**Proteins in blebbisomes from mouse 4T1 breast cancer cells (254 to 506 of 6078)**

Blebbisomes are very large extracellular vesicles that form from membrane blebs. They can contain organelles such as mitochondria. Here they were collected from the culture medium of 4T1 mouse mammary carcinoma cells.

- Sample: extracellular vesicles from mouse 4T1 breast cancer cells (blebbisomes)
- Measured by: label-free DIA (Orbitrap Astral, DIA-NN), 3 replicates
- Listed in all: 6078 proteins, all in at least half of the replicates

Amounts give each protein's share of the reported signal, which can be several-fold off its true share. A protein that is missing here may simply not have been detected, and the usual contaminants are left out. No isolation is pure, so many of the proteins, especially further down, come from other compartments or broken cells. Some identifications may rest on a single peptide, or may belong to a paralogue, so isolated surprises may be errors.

| Symbol | Accession | Amount (%) | Usual location |
| --- | --- | --- | --- |
| Dlat | Q8BMF4 | 0.068 | mitochondrion |
| Arpc2 | Q9CVB6 | 0.068 | cytoplasm and cytoskeleton |
| Ostc | Q78XF5 | 0.067 | endoplasmic reticulum and membrane |
| Rpl30 | P62889 | 0.067 | cytoplasm |
| Ganab | Q8BHN3 | 0.067 | endoplasmic reticulum and Golgi |
| Capza2 | P47754 | 0.066 |  |
| Rab2a | P53994 | 0.066 | endoplasmic reticulum and melanosome |
| Stip1 | Q60864 | 0.066 | cytoplasm and nucleus |
| Rpl7 | P14148 | 0.066 | cytoplasm |
| Suclg2 | Q9Z2I8 | 0.065 | mitochondrion |
| Cct3 | P80318 | 0.065 | cytoplasm |
| Plscr1 | Q9JJ00 | 0.065 | cell membrane and nucleus |
| Myo1c | Q9WTI7 | 0.065 | cytoplasm and nucleus |
| Prdx2 | Q61171 | 0.065 | cytoplasm |
| Rpl18 | P35980 | 0.065 | cytoplasm and cytosol |
| Timm9 | Q9WV98 | 0.065 | mitochondrion |
| Rps13 | P62301 | 0.064 | cytoplasm and nucleus |
| Fkbp2 | P45878 | 0.064 | endoplasmic reticulum |
| Timm50 | Q9D880 | 0.064 | mitochondrion |
| Etfb | Q9DCW4 | 0.064 | mitochondrion |
| Lman2 | Q9DBH5 | 0.064 | Golgi |
| Actr2 | P61161 | 0.063 | cytoplasm and cytoskeleton |
| Lrrc59 | Q922Q8 | 0.063 | microsome membrane and endoplasmic reticulum |
| Cox7a2 | P48771 | 0.063 | mitochondrion |
| Rab5c | P35278 | 0.063 | cell membrane and early endosome membrane |
| Spcs1 | Q9D958 | 0.062 | endoplasmic reticulum |
| Erlin2 | Q8BFZ9 | 0.061 | endoplasmic reticulum |
| Tmed5 | Q9CXE7 | 0.061 | endoplasmic reticulum and Golgi |
| Rps4x | P62702 | 0.061 | cytoplasm and nucleus |
| Atp5mj | P56379 | 0.061 | mitochondrion |
| Arf4 | P61750 | 0.06 | Golgi and membrane |
| Ndufv1 | Q91YT0 | 0.06 | mitochondrion |
| Plp2 | Q9R1Q7 | 0.06 | membrane |
| Atp2a2 | O55143 | 0.06 | endoplasmic reticulum and sarcoplasmic reticulum membrane |
| Sec61b | Q9CQS8 | 0.06 | endoplasmic reticulum |
| Gabarapl2 | P60521 | 0.06 | cytoplasmic vesicle and autophagosome |
| Cox6b1 | P56391 | 0.06 | mitochondrion |
| Tmed10 | Q9D1D4 | 0.06 | endoplasmic reticulum and Golgi |
| Ezr | P26040 | 0.059 | apical cell membrane and cell projection |
| Rps16 | P14131 | 0.059 | cytoplasm and nucleus |
| Hint1 | P70349 | 0.059 | cytoplasm and nucleus |
| Oat | P29758 | 0.059 | mitochondrion |
| Cyc1 | Q9D0M3 | 0.059 | mitochondrion |
| Sar1b | Q9CQC9 | 0.059 | endoplasmic reticulum and Golgi |
| Ndufs2 | Q91WD5 | 0.059 | mitochondrion |
| Ssbp1 | Q9CYR0 | 0.059 | mitochondrion |
| Aldh18a1 | Q9Z110 | 0.059 | mitochondrion |
| Arpc1b | Q9WV32 | 0.058 | cytoplasm and cytoskeleton |
| Slc7a5 | Q9Z127 | 0.058 | apical cell membrane and cell membrane |
| Cd47 | Q61735 | 0.058 | cell membrane |
| Ywhah | P68510 | 0.058 | cytoplasm |
| Sec11a | Q9R0P6 | 0.058 | endoplasmic reticulum |
| Pgk1 | P09411 | 0.058 | cytoplasm and cytosol |
| Rpl4 | Q9D8E6 | 0.058 | cytoplasm |
| Sucla2 | Q9Z2I9 | 0.058 | mitochondrion |
| Fasn | P19096 | 0.058 | cytoplasm and melanosome |
| Ctnnb1 | Q02248 | 0.058 | cytoplasm and nucleus |
| Mrps5 | Q99N87 | 0.057 | mitochondrion |
| Krt19 | P19001 | 0.057 |  |
| Rab10 | P61027 | 0.057 | cytoplasmic vesicle membrane and Golgi |
| Letm1 | Q9Z2I0 | 0.057 | mitochondrion |
| Ndufs7 | Q9DC70 | 0.057 | mitochondrion |
| Tmem33 | Q9CR67 | 0.057 | endoplasmic reticulum and melanosome |
| Nme1 | P15532 | 0.057 | cytoplasm and nucleus |
| Tpm3 | P21107 | 0.057 | cytoplasm and cytoskeleton |
| Ctnnd1 | P30999 | 0.056 | cell junction and adherens junction |
| Mtx2 | O88441 | 0.056 | mitochondrion |
| Ran | P62827 | 0.056 | nucleus and cytoplasm |
| Uqcrb | Q9D855 | 0.056 | mitochondrion |
| Ctsd | P18242 | 0.056 | lysosome and melanosome |
| Lonp1 | Q8CGK3 | 0.056 | mitochondrion |
| Sfn | O70456 | 0.056 | cytoplasm and nucleus |
| Mrps16 | Q9CPX7 | 0.055 | mitochondrion |
| Grsf1 | Q8C5Q4 | 0.055 | mitochondrion |
| Slc7a6 | Q8BGK6 | 0.055 | cell membrane |
| Pck2 | Q8BH04 | 0.055 | mitochondrion |
| Rpl12 | P35979 | 0.055 | cytoplasm |
| Bak1 | O08734 | 0.055 | mitochondrion |
| Pgrmc1 | O55022 | 0.054 | microsome membrane and endoplasmic reticulum |
| Ap2a1 | P17426 | 0.054 | cell membrane and membrane |
| Acad9 | Q8JZN5 | 0.054 | mitochondrion |
| Rpl6 | P47911 | 0.054 | cytoplasm and cytosol |
| Vcp | Q01853 | 0.054 | cytoplasm and cytosol |
| Kras | P32883 | 0.054 | cell membrane and endomembrane system |
| Sod2 | P09671 | 0.054 | mitochondrion |
| Ap2b1 | Q9DBG3 | 0.053 | cell membrane and membrane |
| Sdha | Q8K2B3 | 0.053 | mitochondrion |
| Rap2b | P61226 | 0.053 | recycling endosome membrane |
| Rack1 | P68040 | 0.053 | cell membrane and cytoplasm |
| Atad3a | Q925I1 | 0.053 | mitochondrion |
| Slc6a6 | O35316 | 0.052 | cell membrane |
| Prxl2a | Q9CYH2 | 0.052 | cytoplasm and secreted |
| Tspan3 | Q9QY33 | 0.052 | membrane |
| Fth1 | P09528 | 0.052 | cytoplasm and cytoplasmic vesicle |
| Nt5e | Q61503 | 0.051 | cell membrane |
| Slc29a1 | Q9JIM1 | 0.051 | basolateral cell membrane and apical cell membrane |
| Pdia4 | P08003 | 0.051 | endoplasmic reticulum and melanosome |
| Ndufb3 | Q9CQZ6 | 0.051 | mitochondrion |
| Rpl23 | P62830 | 0.051 | cytoplasm |
| Hnrnpk | P61979 | 0.051 | cytoplasm and nucleus |
| Lnpep | Q8C129 | 0.051 | cell membrane and endomembrane system |
| Slc25a10 | Q9QZD8 | 0.05 | mitochondrion |
| Cct7 | P80313 | 0.05 | cytoplasm |
| Capza1 | P47753 | 0.05 | cytoplasm and cytoskeleton |
| Mthfd2 | P18155 | 0.05 | mitochondrion |
| Mlec | Q6ZQI3 | 0.05 | endoplasmic reticulum |
| Fscn1 | Q61553 | 0.05 | cytoplasm and cytosol |
| Slc12a2 | P55012 | 0.049 | basolateral cell membrane |
| Npc2 | Q9Z0J0 | 0.049 | secreted and endoplasmic reticulum |
| Rab11b | P46638 | 0.048 | recycling endosome membrane and cytoplasmic vesicle |
| Txndc5 | Q91W90 | 0.048 | endoplasmic reticulum |
| Nipsnap1 | O55125 | 0.048 | mitochondrion |
| Ndufb8 | Q9D6J5 | 0.048 | mitochondrion |
| Cep55 | Q8BT07 | 0.047 | cytoplasm and cytoskeleton |
| Psma1 | Q9R1P4 | 0.047 | cytoplasm and nucleus |
| Cyp20a1 | Q8BKE6 | 0.047 | membrane |
| Ergic1 | Q9DC16 | 0.047 | endoplasmic reticulum and Golgi |
| Pebp1 | P70296 | 0.047 | cytoplasm |
| Cct4 | P80315 | 0.047 | cytoplasm and melanosome |
| Apmap | Q9D7N9 | 0.047 | membrane |
| Slc25a22 | Q9D6M3 | 0.047 | mitochondrion |
| Agk | Q9ESW4 | 0.047 | mitochondrion |
| Prdx5 | P99029 | 0.047 | mitochondrion and cytoplasm |
| Pls3 | Q99K51 | 0.047 | cytoplasm |
| Cct2 | P80314 | 0.047 | cytoplasm |
| Crebrf | Q8CDG5 | 0.046 | nucleus |
| Pcbp2 | Q61990 | 0.046 | nucleus and cytoplasm |
| Emc1 | Q8C7X2 | 0.046 | endoplasmic reticulum |
| Sptan1 | P16546 | 0.046 | cytoplasm and cytoskeleton |
| Cd44 | P15379 | 0.046 | cell membrane and cell projection |
| Alcam | Q61490 | 0.046 | cell membrane and cell projection |
| Prdx6 | O08709 | 0.046 | cytoplasm and lysosome |
| Cct6a | P80317 | 0.046 | cytoplasm |
| Hnrnpa2b1 | O88569 | 0.046 | nucleus and nucleoplasm |
| Pmpca | Q9DC61 | 0.045 | mitochondrion |
| Suclg1 | Q9WUM5 | 0.045 | mitochondrion |
| Ndufb10 | Q9DCS9 | 0.045 | mitochondrion |
| Gls | D3Z7P3 | 0.045 | mitochondrion and cytoplasm |
| Ctnna1 | P26231 | 0.045 | cytoplasm and cytoskeleton |
| Ncstn | P57716 | 0.044 | membrane and cytoplasmic vesicle membrane |
| Nap1l1 | P28656 | 0.044 | nucleus and cytoplasm |
| H2-D1 | P01900 | 0.044 | membrane |
| Echs1 | Q8BH95 | 0.044 | mitochondrion |
| Poldip2 | Q91VA6 | 0.044 | mitochondrion and nucleus |
| Pgrmc2 | Q80UU9 | 0.044 | membrane and nucleus |
| Rps14 | P62264 | 0.043 | cytoplasm and nucleus |
| Dync1h1 | Q9JHU4 | 0.043 | cytoplasm and cytoskeleton |
| Smpdl3b | P58242 | 0.043 | secreted and cell membrane |
| Csnk2a1 | Q60737 | 0.043 | nucleus |
| Mtch1 | Q791T5 | 0.043 | mitochondrion |
| Ndufa10 | Q99LC3 | 0.043 | mitochondrion |
| Ppp2r1a | Q76MZ3 | 0.043 | cytoplasm and nucleus |
| Ctsb | P10605 | 0.043 | lysosome and melanosome |
| Hyou1 | Q9JKR6 | 0.042 | endoplasmic reticulum |
| Tmem43 | Q9DBS1 | 0.042 | endoplasmic reticulum and nucleus |
| Cct8 | P42932 | 0.042 | cytoplasm and cytoskeleton |
| Niban2 | Q8R1F1 | 0.042 | cytoplasm and cytosol |
| Gprc5a | Q8BHL4 | 0.042 | cell membrane |
| Slc2a1 | P17809 | 0.042 | cell membrane and photoreceptor inner segment |
| Prdx4 | O08807 | 0.042 | cytoplasm and endoplasmic reticulum |
| Iars2 | Q8BIJ6 | 0.042 | mitochondrion |
| Acot9 | Q9R0X4 | 0.042 | mitochondrion |
| Fn1 | P11276 | 0.042 | secreted and extracellular space |
| Ndufv2 | Q9D6J6 | 0.042 | mitochondrion |
| Tecr | Q9CY27 | 0.041 | endoplasmic reticulum |
| Slc25a12 | Q8BH59 | 0.041 | mitochondrion |
| Prkcsh | O08795 | 0.041 | endoplasmic reticulum |
| Ndufs8 | Q8K3J1 | 0.041 | mitochondrion |
| Mrps34 | Q9JIK9 | 0.041 | mitochondrion |
| Tmco1 | Q921L3 | 0.041 | endoplasmic reticulum and Golgi |
| Cisd2 | Q9CQB5 | 0.041 | endoplasmic reticulum and mitochondrion |
| Dnaja3 | Q99M87 | 0.041 | mitochondrion and cytoplasm |
| Apool | Q78IK4 | 0.041 | mitochondrion |
| Rps28 | P62858 | 0.041 | cytoplasm and cytosol |
| Gcsh | Q91WK5 | 0.041 | mitochondrion |
| FAM120A | Q6A0A9 | 0.041 | cytoplasm and cell membrane |
| Rps18 | P62270 | 0.041 | cytoplasm |
| Yme1l1 | O88967 | 0.041 | mitochondrion |
| Eef1d | P57776 | 0.04 | nucleus |
| Tmem65 | Q4VAE3 | 0.04 | cell membrane and mitochondrion |
| Ndufb4 | Q9CQC7 | 0.04 | mitochondrion |
| Epha2 | Q03145 | 0.04 | cell membrane and cell projection |
| Timm44 | O35857 | 0.04 | mitochondrion |
| Shcbp1 | Q9Z179 | 0.039 | midbody and cytoplasm |
| Txn | P10639 | 0.039 | nucleus and cytoplasm |
| Rpl7a | P12970 | 0.039 | cytoplasm |
| Ivd | Q9JHI5 | 0.039 | mitochondrion |
| Rps12 | P63323 | 0.039 | nucleus and nucleolus |
| Nptn | P97300 | 0.039 | cell membrane and postsynaptic density |
| Dhodh | O35435 | 0.039 | mitochondrion |
| Pcbp1 | P60335 | 0.039 | nucleus and cytoplasm |
| Bri3bp | Q8BXV2 | 0.039 | mitochondrion |
| F11r | O88792 | 0.039 | cell junction and tight junction |
| Atp5me | Q06185 | 0.038 | mitochondrion |
| Rpl9 | P51410 | 0.038 | cytoplasm |
| Rps2 | P25444 | 0.038 | cytoplasm and nucleus |
| Nsdhl | Q9R1J0 | 0.038 | endoplasmic reticulum and lipid droplet |
| Pgam1 | Q9DBJ1 | 0.038 |  |
| Rab14 | Q91V41 | 0.038 | recycling endosome and early endosome membrane |
| Rras | P10833 | 0.038 | cell membrane |
| H2-L | P01897 | 0.038 | membrane |
| Afg3l2 | Q8JZQ2 | 0.038 | mitochondrion |
| Fkbp1a | P26883 | 0.038 | cytoplasm and cytosol |
| Apoo | Q9DCZ4 | 0.038 | mitochondrion and endoplasmic reticulum |
| Ncl | P09405 | 0.037 | nucleus and nucleolus |
| Ehd1 | Q9WVK4 | 0.037 | recycling endosome membrane and early endosome membrane |
| Asah1 | Q9WV54 | 0.037 | lysosome and secreted |
| Ahcy | P50247 | 0.037 | cytoplasm and melanosome |
| Npm1 | Q61937 | 0.037 | nucleus and nucleolus |
| Aifm1 | Q9Z0X1 | 0.037 | mitochondrion and cytoplasm |
| Mrps22 | Q9CXW2 | 0.037 | mitochondrion |
| Coa3 | Q9D2R6 | 0.037 | mitochondrion |
| Spcs2 | Q9CYN2 | 0.036 | endoplasmic reticulum |
| Rpl27a | P14115 | 0.036 | cytoplasm |
| Aprt | P08030 | 0.036 | cytoplasm |
| Srm | Q64674 | 0.036 |  |
| Emc6 | Q9CQW0 | 0.036 | endoplasmic reticulum |
| Pa2g4 | P50580 | 0.036 | cytoplasm and nucleus |
| Anxa6 | P14824 | 0.036 | cytoplasm and melanosome |
| Pdk3 | Q922H2 | 0.036 | mitochondrion |
| Ociad1 | Q9CRD0 | 0.036 | endosome |
| Ipo7 | Q9EPL8 | 0.036 | cytoplasm and nucleus |
| Mdh1 | P14152 | 0.036 | cytoplasm and cytosol |
| Derl1 | Q99J56 | 0.036 | endoplasmic reticulum |
| Ppp2ca | P63330 | 0.035 | cytoplasm and nucleus |
| Rpl14 | Q9CR57 | 0.035 | cytoplasm |
| Cd151 | O35566 | 0.035 | cell membrane |
| H2ax | P27661 | 0.035 | nucleus and chromosome |
| Vcl | Q64727 | 0.035 | cell membrane and cell junction |
| Rpl13a | P19253 | 0.035 | cytoplasm |
| Ndufb9 | Q9CQJ8 | 0.035 | mitochondrion |
| Plxnb2 | B2RXS4 | 0.035 | cell membrane |
| Mtap | Q9CQ65 | 0.035 | cytoplasm and nucleus |
| Calu | O35887 | 0.035 | endoplasmic reticulum and Golgi |
| Oxct1 | Q9D0K2 | 0.035 | mitochondrion |
| Ywhab | Q9CQV8 | 0.035 | cytoplasm and melanosome |
| Cav1 | P49817 | 0.035 | Golgi and cell membrane |
| Itgav | P43406 | 0.034 | cell membrane and cell junction |
| Por | P37040 | 0.034 | endoplasmic reticulum |
| Ube2v1 | Q9CZY3 | 0.034 | nucleus |
| Ruvbl1 | P60122 | 0.034 | nucleus and nucleoplasm |
| Myh10 | Q61879 | 0.034 | cell projection and lamellipodium |
| Lap3 | Q9CPY7 | 0.034 | cytoplasm |
| Mogs | Q80UM7 | 0.034 | endoplasmic reticulum |
| Vat1 | Q62465 | 0.034 | cytoplasm and mitochondrion |
| Slc44a2 | Q8BY89 | 0.034 | cell membrane and mitochondrion |
| Tmem11 | Q8BK08 | 0.034 | mitochondrion |
| Slc44a1 | Q6X893 | 0.034 | cell membrane and mitochondrion |
| Mrps17 | Q9CQE3 | 0.034 | mitochondrion |
| Ecsit | Q9QZH6 | 0.034 | cytoplasm and nucleus |
| Eef1b | O70251 | 0.034 |  |
| Psmd13 | Q9WVJ2 | 0.034 |  |
| Gnl1 | P36916 | 0.034 |  |